Felis catus dolichyl-diphosphooligosaccharide--protein glycotransferase (STT3B) [A0A5F5XC61]

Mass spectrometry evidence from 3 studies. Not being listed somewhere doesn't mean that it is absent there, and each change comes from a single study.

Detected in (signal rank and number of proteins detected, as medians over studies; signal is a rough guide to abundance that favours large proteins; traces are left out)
• connective tissue; no. 890 of 1800 (1 study)
• renal medulla; no. 1600 of 2400 (1 study)
• oocytes; no. 2200 of 3200 (1 study)